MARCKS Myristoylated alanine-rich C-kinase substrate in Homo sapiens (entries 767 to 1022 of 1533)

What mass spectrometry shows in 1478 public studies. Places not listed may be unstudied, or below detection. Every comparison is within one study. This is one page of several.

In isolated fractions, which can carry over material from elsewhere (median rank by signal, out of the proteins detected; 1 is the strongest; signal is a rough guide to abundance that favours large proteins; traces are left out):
- NBL-S cells, plasma membrane  #33 of 4800 (1 study)
- IMR-5 cells, plasma membrane  #44 of 4500 (1 study)
- NLF cells, plasma membrane  #46 of 4300 (1 study)
- hippocampus, lysis buffer extract  #49 of 4300 (1 study)
- glioma cells, extracellular vesicles  #24 of 980 (1 study)
- Expi293F cells, extracellular vesicles  #41 of 2900 (1 study)
- cerebral organoids, extracellular vesicles  #28 of 1300 (1 study)
- glioblastoma CUSA fluid, <10 kDa fraction  #7 of 57 (1 study)
- MDA-MB-231 cells, perchloric acid-soluble fraction  #24 of 540 (1 study)
- neuroblastoma xenograft, plasma membrane  #71 of 4300 (1 study)
- LAPC-4 cells, extracellular vesicles  #85 of 5600 (1 study)
- 16HBE14o- cells, extracellular vesicles  #43 of 1200 (1 study)
- endothelial cell-pericyte junctions, cell-cell junctions  #34 of 630 (1 study)
- P493-6 cells, membranes  #76 of 2700 (1 study)
- DOK cells, migrasomes  #80 of 2300 (1 study)
- MDA-MB-231 cells, cytosol  #110 of 4200 (1 study)
- H1299 cells, extracellular vesicles  #46 of 640 (1 study)
- SH-SY5Y cells, mitochondria  #100 of 3000 (1 study)
- retina, RIPA buffer extract  #130 of 4600 (1 study)
- neuroblastoma tumoroids, culture medium  #68 of 1200 (1 study)
- HEK293T cells, mitochondria  #110 of 2800 (1 study)
- iPSC-derived motor neurons, synaptosomes  #120 of 3300 (1 study)
- A549 cells, early endosomes (Homo sapiens with Influenza A virus)  #190 of 7400 (1 study)
- RPE1 cells, DNA-protein cross-links  #110 of 2200 (1 study)
- tumoroids, culture medium  #66 of 760 (1 study)
- A549 cells, late endosomes (Homo sapiens with Influenza A virus)  #200 of 7200 (1 study)
- SHEP21N cells, membranes  #140 of 3200 (1 study)
- skin fibroblasts, extracellular vesicles  #56 of 520 (1 study)
- SK-OV-3 cells, extracellular vesicles  #86 of 1200 (1 study)
- Huh7 cells, culture medium  #95 of 1400 (1 study)
- fetal cortex cerebroids, cellular CHAPS-soluble fraction  #140 of 2700 (1 study)
- podocytes, integrin adhesion complexes  #43 of 280 (1 study)
- hippocampus, extracellular vesicles  #77 of 870 (1 study)
- C91/PL cells, virions (Homo sapiens with Human T-lymphotropic virus 1)  #120 of 2100 (1 study)
- MCF10A cells, extracellular vesicles  #86 of 1000 (3 studies, 40 to 290)
- ascites, extracellular vesicles  #100 of 1500 (1 study)
- cardiac progenitor cells, extracellular vesicles  #94 of 1100 (2 studies, 12 to 180)
- placental mesenchymal stromal cells, extracellular vesicles  #85 of 880 (1 study)
- Ewing sarcoma xenograft tumors, plasma membrane (Homo sapiens with Mus musculus)  #120 of 1800 (1 study)
- vascular smooth muscle cells, extracellular vesicles  #140 of 2300 (2 studies, 130 to 150)
- trophectoderm stem cells, extracellular vesicles  #140 of 2300 (1 study)
- appendix, lysosome-enriched fraction  #150 of 2100 (1 study)
- spinal microtissues, culture medium  #94 of 830 (1 study)
- iPSC-derived astrocytes, extracellular vesicles  #200 of 3600 (1 study)
- PC-3 cells, extracellular vesicles  #100 of 1000 (1 study)
- HEK293F cells, cytosol  #180 of 2900 (1 study)
- HEK293F cells, microsomes  #200 of 3500 (1 study)
- HEK293T cells, extracellular vesicles  #170 of 2300 (4 studies, 160 to 380)
- MDA-MB-231 cells, extracellular vesicles  #150 of 1800 (7 studies, 16 to 490)
- brain, sarkosyl-insoluble fraction  #180 of 2500 (1 study)
- substantia nigra, neuromelanin granules  #150 of 1800 (1 study)
- engineered vascular tissue, soluble extract  #340 of 8100 (1 study)
- glioblastoma cells, mitochondria-associated membranes  #320 of 7500 (1 study)
- angular gyrus, sarkosyl-insoluble fraction  #240 of 4000 (1 study)
- frontal cortex, aggregate-depleted supernatant  #150 of 1500 (1 study)
- umbilical vein endothelial cells, mitochondria (Homo sapiens with Acinetobacter baumannii)  #190 of 2600 (1 study)
- iPSC-derived astrocytes, extracellular vesicles (Homo sapiens with JC polyomavirus)  #230 of 3600 (1 study)
- aortic valve, extracellular vesicles  #120 of 900 (1 study)
- foreskin fibroblasts, cytoplasm  #300 of 5900 (1 study)
- frontal cortex, high-speed pellet  #130 of 1100 (1 study)
- fetal cortex cerebroids, soluble ECM fraction  #210 of 2800 (1 study)
- adipocytes, mitochondria  #180 of 2000 (1 study)
- PANC-1 cells, extracellular vesicles  #210 of 2500 (1 study)
- fibroblasts, mitochondria  #200 of 2300 (1 study)
- Caco-2 cells, extracellular vesicles  #170 of 1700 (1 study)
- breast, extracellular matrix  #97 of 540 (1 study)
- brain microvascular endothelial cells, extracellular vesicles (Homo sapiens with Escherichia coli)  #150 of 1200 (1 study)
- prefrontal cortex, extracellular vesicles  #120 of 820 (1 study)
- SH-SY5Y cells, extracellular neuromelanin-like granules  #190 of 1900 (1 study)
- brain, total lysate  #150 of 1100 (1 study)
- lung, extracellular vesicles  #200 of 1800 (1 study)
- frontal cortex, sarkosyl-insoluble fraction  #120 of 720 (1 study)
- HEK293 cells, culture medium  #200 of 1900 (2 studies, 92 to 310)
- virions (Human betaherpesvirus 5 with Homo sapiens)  #250 of 2800 (1 study)
- retina, lysis buffer extract  #320 of 4400 (1 study)
- ASC52telo cells, extracellular vesicles  #300 of 3700 (1 study)
- MDA-MB-231 cells, mitochondria  #220 of 2100 (1 study)
- lung, soluble fraction  #240 of 2300 (1 study)
- HEK293 cells, mitochondria  #300 of 3400 (5 studies, 170 to 2000)
- 3D bone model, culture medium  #240 of 2300 (1 study)
- mesenchymal stromal cells, extracellular vesicles  #240 of 2200 (1 study)
- white matter, extracellular vesicles  #310 of 3500 (1 study)
- BxPC-3 cells, extracellular vesicles  #140 of 650 (1 study)
- AC16 cells, extracellular vesicles  #250 of 2000 (1 study)
- fibroblasts, cytosol  #430 of 6100 (1 study)
- SK-MEL-147 cells, extracellular vesicles  #130 of 500 (1 study)
- caudate nucleus, extracellular vesicles  #170 of 840 (1 study)
- Caco-2 cells, membranes  #300 of 2600 (1 study)
- glioblastoma cells, culture medium  #280 of 2300 (2 studies, 250 to 310)
- adipose-derived stem cells, culture medium  #160 of 700 (1 study)
- MCF-12F cells, mitochondria  #270 of 2100 (1 study)
- fibroblasts, mitochondria-enriched membranes  #330 of 3100 (1 study)
- YTS-1 cells, extracellular vesicles  #120 of 410 (1 study)
- wound fluid, peptide fraction (<30 kDa filtrate)  #170 of 840 (1 study)
- iPSC-derived astrocytes, culture medium  #340 of 3100 (1 study)
- adipose-derived mesenchymal stromal cells, culture medium  #380 of 3700 (2 studies, 33 to 720)
- Brodmann area 39 cortex, sarkosyl-insoluble fraction  #220 of 1200 (1 study)
- cancer-associated fibroblasts, culture medium  #400 of 4100 (1 study)
- HCT116 cells, membranes  #380 of 3800 (1 study)
- circulating angiogenic cells, culture medium  #210 of 1100 (1 study)
- breast fibroblasts, extracellular vesicles  #280 of 1900 (1 study)
- fibroblasts, cytosol (Homo sapiens with Murine respirovirus)  #510 of 5900 (1 study)
- brain microvascular endothelial cells, extracellular vesicles  #310 of 2200 (2 studies, 150 to 470)
- MCF7 cells, membrane and organelle fraction  #280 of 1800 (1 study)
- substantia nigra, synaptosomes  #220 of 1100 (1 study)
- HFFF-TERT fibroblasts, cell surface  #290 of 1900 (2 studies, 280 to 300)
- regulatory T cells, extracellular vesicles  #200 of 840 (1 study)
- endothelial cells, extracellular vesicles  #230 of 1100 (1 study)
- 16HBE14o- cells, microvesicles (Homo sapiens with Mycobacteroides abscessus)  #470 of 4500 (1 study)
- MDA-MB-231 cells, culture medium  #350 of 2500 (2 studies, 330 to 370)
- carotid atherosclerotic plaque, extracellular vesicles  #220 of 980 (2 studies, 160 to 290)
- middle frontal gyrus, membranes  #290 of 1700 (1 study)
- induced pluripotent stem cells, mitochondria-enriched membranes  #410 of 3300 (1 study)
- LN-308 cells, culture medium  #230 of 1100 (1 study)
- cerebral cortex, synaptoneurosomes  #530 of 5400 (1 study)
- cerebral cortex, synaptosomes  #210 of 840 (1 study)
- prefrontal cortex, large extracellular vesicles  #230 of 1100 (1 study)
- iPSC-derived cardiomyocytes, culture medium  #280 of 1500 (1 study)
- spinal cord, synaptoneurosomes  #540 of 5500 (1 study)
- BxPC-3 cells, extracellular vesicles (Homo sapiens with Rattus norvegicus)  #220 of 960 (1 study)
- blood plasma, depleted of abundant proteins  #300 of 1600 (2 studies, 230 to 360)
- monocyte-derived macrophages, cell surface  #220 of 890 (1 study)
- HAP1 cells, mitochondria  #400 of 2700 (1 study)
- COLO 205 cells, extracellular vesicles  #350 of 2100 (1 study)
- CD4+ T cells, extracellular vesicles  #240 of 1000 (1 study)
- OE21 cells, culture medium  #270 of 1200 (1 study)
- PANC-1 cells, culture medium  #420 of 2800 (1 study)
- HD-MB03 cells, nucleus  #370 of 2200 (1 study)
- urine, extracellular vesicles  #330 of 1600 (2 studies, 230 to 430)
- pancreatic stellate cells, culture medium  #380 of 2100 (1 study)
- rhabdomyosarcoma cells, membranes  #570 of 4500 (1 study)
- NCCIT cells, membranes  #500 of 3400 (1 study)
- bone marrow mesenchymal stem cells, culture medium  #260 of 870 (1 study)
- NGP cells, plasma membrane  #670 of 5500 (1 study)
- HEK293 cells, exported nanoparticle-condensate complexes  #460 of 2500 (1 study)
- RPE1 cells, chromatin  #630 of 4600 (1 study)
- HIPEC cells, extracellular vesicles  #450 of 2200 (1 study)
- HUVEC, culture medium  #530 of 3100 (1 study)
- BJ fibroblasts, protein aggregates  #370 of 1500 (1 study)
- neutrophils, cytosol  #380 of 1500 (1 study)
- HNSCC cell lines, culture medium  #530 of 3000 (1 study)
- fibroblasts, organelles  #790 of 6700 (1 study)
- HEK293 cells, nucleoplasm  #620 of 4000 (1 study)
- fibroblasts, organelles (Homo sapiens with Murine respirovirus)  #800 of 6700 (1 study)
- lung cancer cell lines, culture medium  #640 of 4100 (1 study)
- amniotic fluid, extracellular vesicles  #580 of 3400 (3 studies, 400 to 700)
- IMR-90 cells, soluble fraction  #840 of 7100 (1 study)
- NCI-H2081 cells, culture medium  #380 of 1400 (1 study)
- breast adipose tissue, extracellular vesicles  #490 of 2300 (1 study)
- HS-5 cells, culture medium  #450 of 1900 (1 study)
- HEK293T cells, gel filtration complex fractions  #410 of 1500 (1 study)
- HEK293T cells, lysosomes  #550 of 2700 (1 study)
- N/TERT keratinocytes, cell surface  #560 of 2800 (1 study)
- pancreatic cancer cell lines, cell surface  #630 of 3600 (1 study)
- Huh7 cells, cytoplasm  #800 of 5700 (1 study)
- brain white matter, myelin  #720 of 4600 (1 study)
- U937 cells, culture medium  #500 of 2100 (1 study)
- HIPEC cells, extracellular vesicles (Homo sapiens with Human betaherpesvirus 5)  #520 of 2300 (1 study)
- BEAS-2B cells, cytoplasm  #670 of 3800 (1 study)
- HEK293T cells, culture medium  #440 of 1600 (1 study)
- umbilical vein endothelial cells, mitochondria  #610 of 2900 (1 study)
- HEK293 cells, soluble fraction  #750 of 4300 (1 study)
- HAP1 cells, nucleus  #570 of 2400 (1 study)
- HEK293F cells, sucrose cushion pellet  #520 of 2000 (1 study)
- Man-13 embryonic stem cells, culture medium  #570 of 2300 (1 study)
- bone marrow mesenchymal stromal cells, culture medium  #520 of 1900 (1 study)
- BxPC-3 cells, culture medium  #600 of 2600 (1 study)
- virions (Zaire ebolavirus with Homo sapiens)  #690 of 3300 (1 study)
- trophectoderm stem cells, nanovesicles  #550 of 2100 (1 study)
- stem cells from human exfoliated deciduous teeth, culture medium  #560 of 2100 (1 study)
- 16HBE14o- cells, microvesicles  #750 of 3800 (1 study)
- MDA-MB-468 cells, culture medium  #610 of 2400 (1 study)
- kidney organoids, cellular fraction  #790 of 4100 (1 study)
- HCT116 cells, cytoplasm  #700 of 3200 (1 study)
- KG-1a cells, SMA-resistant membranes  #640 of 2700 (1 study)
- dental pulp stem cells, culture medium  #610 of 2300 (1 study)
- iPSC-derived cardiac fibroblast matrix, decellularized extracellular matrix  #970 of 5700 (1 study)
- HEK293 cells, polysome fractions 11-20  #610 of 2300 (1 study)
- colorectal cancer cell lines, culture medium  #830 of 4100 (1 study)
- MRC-5 cells, membranes  #700 of 2800 (1 study)
- HEK293 cells, cytosol  #780 of 3500 (1 study)
- SH-SY5Y cells, cell surface  #660 of 2300 (1 study)
- fetal cortex cerebroids, insoluble extracellular matrix fraction  #700 of 2500 (1 study)
- myoblasts, membranes  #770 of 3000 (1 study)
- KM12L4a cells, culture medium  #740 of 2700 (1 study)
- metastatic melanoma tissue, extracellular vesicles  #1100 of 6000 (1 study)
- cerebral cortex, microvessels  #1100 of 6100 (1 study)
- pancreatic cancer cell lines, culture medium  #810 of 2900 (2 studies, 520 to 1100)
- pancreatic ductal adenocarcinoma cells, secretome  #880 of 3100 (1 study)
- SW480 cells, culture medium  #1100 of 5100 (1 study)
- PNT2 cells, membranes  #880 of 3000 (1 study)
- HEK293F cells, cytoplasm  #1300 of 5700 (1 study)
- iPSC-derived cortical neurons, insoluble fraction  #950 of 3200 (1 study)
- IMR-90 cells, insoluble fraction  #1700 of 7300 (1 study)
- engineered vascular tissue, ECM-enriched extract (guanidine)  #1900 of 7800 (1 study)

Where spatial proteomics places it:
- cytoplasm  MRC-5 cells, fibroblasts
- plasma membrane  HFFF2 cells, HEK293 cells, A549 cells

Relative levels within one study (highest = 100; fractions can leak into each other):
- central nervous system cancer cell lines 100, liver cancer cell lines 99, esophagus cancer cell lines 90, breast cancer cell lines 83, down to soft tissue cancer cell lines 11
- HCC1187 cells 100, HCC70 cells 53, BT-549 cells 51, HCC1954 cells 40, down to LCC2 cells 21
- BT-20 cells 100, MDA-MB-157 cells 75, HCC1419 cells 73, HCC38 cells 58, down to T47D cells 10
- MDA-MB-468 cells 100, SUM185PE cells 93, BT-549 cells 84, HCC1937 cells 68, down to HCC2157 cells 31
- cortical neurons 100, neural progenitor cells 26, induced pluripotent stem cells 5
- hepatic stellate cells 100, liver sinusoidal endothelial cells 96, Kupffer cells 86, hepatocytes 1
- foreskin fibroblasts 100, embryoid bodies 39, induced pluripotent stem cells 20
- foreskin fibroblasts 100, embryonic stem cells 67, embryoid bodies 55
- adipose-derived mesenchymal stromal cells extracellular vesicles 100, dermal fibroblasts extracellular vesicles 98, dermal fibroblasts culture medium 27, adipose-derived mesenchymal stromal cells culture medium 15
- SD-1 cells 100, U-937 cells 34, Mono-Mac-6 cells 30, OCI-AML2 cells 22, down to MV4-11 cells 1
- RPMI-7951 cells 100, G-361 cells 27, SK-MEL-1 cells 27, SK-MEL-3 cells 21, down to SH-4 cells 9
- HPB-ALL cells 100, CCRF-SB cells 82, COG-LL-356h cells 65, COG-LL-402h cells 59, down to NALM-6 cells 1
- KYSE-270 cells 100, TT cells 90, SU.86.86 cells 76, COR-L24 cells 46
- foreskin fibroblasts 100, embryonic stem cells 39, 2102Ep cells 23
- Caco-2 cells membranes 100, PNT2 cells membranes 33, SK-BR-3 cells membranes 20
- HFE cells 100, MKN cells 16, NUGC cells 4
- fractions of trophectoderm stem cells: extracellular vesicles 100, whole 18, nanovesicles 16
- SK-N-AS cells 100, CAL-33 cells 92, HEK293T cells 32, Jurkat cells 1
- stromal vascular fraction 100, white adipose tissue 57, adipocytes 43
- RPE1 cells 100, HEK293T cells 22, HCT116 cells 7, U2OS cells 2
- Huh7 cells 100, PLC/PRF/5 cells 65, Hep3B cells 62, SNU-387 cells 59, down to HuH-6 cells 6
- NCI-H2030 cells 100, MCF7 cells 75, LPS141 cells 65, SK-MEL-147 cells 61, down to K562 cells 6
- U266 cells extracellular vesicles 100, MM.1S cells extracellular vesicles 11
- cancer-associated fibroblasts culture medium 100, lung cancer cell lines culture medium 68, colorectal cancer cell lines culture medium 45, pancreatic cancer cell lines culture medium 38
- AsPC-1 cells 100, HPAC cells 78, SW1990 cells 47, PANC-1 cells 38, down to MIA PaCa-2 cells 1
- GAMG cells 100, HEK293 cells 70, HepG2 cells 53, A549 cells 51, down to Jurkat cells 1
- Huh7 cells 100, PLC/PRF/5 cells 65, Hep3B cells 62, SNU-387 cells 58, down to Huh-6 cells 6
- NCI-H1975 cells culture medium 100, NCI-H23 cells culture medium 32, NCI-H1437 cells culture medium 20
- GIN31 cells 100, GIN8 cells 76, GIN28 cells 42, astrocytes 41
- GIN31 cells membranes 100, GIN28 cells membranes 17, GIN8 cells membranes 16, astrocytes membranes 12
- pancreatic stellate cells 100, PANC-1 and stellate cell co-culture 30, PANC-1 cells 18
- pancreatic stellate cells 100, PANC-1 and stellate cell co-culture 52, PANC-1 cells 37
- KURAMOCHI cells 100, ES-2 cells 31, NIH:OVCAR-3 cells 28, SK-OV-3 cells 17, down to IGROV1 cells 2
- BT-549 cells 100, MDA-MB-231 cells 62, MCF10A cells 20
- fractions of MDA-MB-231 cells: small extracellular vesicles 100, motile vesicles 30, blebbisomes 25, large extracellular vesicles 9

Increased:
- human A673 Ewing sarcoma cells with doxycycline-inducible EWSR1-FLI1 shRNA | doxycycline-induced EWSR1-FLI1 knockdown vs untreated | 3.9× (n=3)
- human stem cell-derived lung alveolar type II epithelial cells | nsp15 H235A EndoU mutant vs wild-type SARS-CoV-2 (72 h) | 1.6× (n=3)
- primary B cells isolated from human peripheral blood and cultured | EBV infection (2 days) vs uninfected | 2.3× (n=3)
- primary B cells isolated from human peripheral blood and cultured | EBV infection (4 days) vs uninfected | 2.5× (n=3)
- primary B cells isolated from human peripheral blood and cultured | EBV infection (7 days) vs uninfected | 2.4× (n=3)
- primary B cells isolated from human peripheral blood and cultured | EBV infection (14 days) vs uninfected | 2.6× (n=3)
- primary B cells isolated from human peripheral blood and cultured | EBV infection (28 days) vs uninfected | 1.9× (n=3)
- chromatin fraction of human BLaER1 cells | 24 h after induction vs uninduced, both DMSO vehicle | 2.1× (n=3)
- purified blood neutrophil granulocytes from humans | leukocyte adhesion deficiency vs healthy | 2.7× (n=3)
- high-abundance-protein-depleted serum from adult humans | COVID-19 patients vs healthy controls | 1.5× (n=7)
- human BT-549 breast cancer cells vs human MCF-10A breast epithelial cells | BT-549 triple-negative breast cancer cells vs non-tumorigenic MCF-10A cells | 5× (n=9)
- engineered cardiac microtissues from human embryonic stem cell-derived cardiomyocytes and fibroblasts | hESC-macrophage engraftment vs no macrophages, day 3 | 5× (n=7)
- engineered cardiac microtissues from human embryonic stem cell-derived cardiomyocytes and fibroblasts | hESC-macrophage engraftment vs no macrophages, day 14 | 7× (n=9)
- human cerebral organoids derived from stem cells | day 25 vs day 0 of differentiation | 2.5× (n=4)
- human cerebral organoids derived from stem cells | day 43 vs day 0 of differentiation | 5.1× (n=4)
- human cerebral organoids derived from stem cells | day 70 vs day 0 of differentiation | 8× (n=4)
- human cerebral organoids derived from stem cells | day 120 vs day 0 of differentiation | 6.6× (n=4)
- primary chronic lymphocytic leukemia B cells from peripheral blood of patients, cultured ex vivo | 24 h after BCR stimulation vs before stimulation | 11× (n=6)
- primary chronic lymphocytic leukemia B cells from peripheral blood of patients, cultured ex vivo | 48 h after BCR stimulation vs before stimulation | 10× (n=6)
- differentiated epithelial cells of human colon organoids grown in vitro vs stem cells of human colon organoids grown in vitro | differentiated cells vs stem cells | 1.8× (n=3)
- cortical neurons differentiated from human induced pluripotent stem cells vs neural progenitor cells differentiated from human induced pluripotent stem cells | neurons vs neural progenitor cells | 2.5× (n=6)
- 10-week cortical organoids differentiated from human induced pluripotent stem cells vs human induced pluripotent stem cells (UCLiOO017-A-1 line) | cortical organoids (IDMA medium) vs undifferentiated iPSCs | 6.2× (n=3)
- 10-week cortical organoids differentiated from human induced pluripotent stem cells vs human induced pluripotent stem cells (UCLiOO017-A-1 line) | cortical organoids (BrainPhys medium) vs undifferentiated iPSCs | 2.9× (n=3)
- cultured human cancer cells carrying mutant p53 R273H | p62 knockdown vs control shRNA | 1.9× (n=2)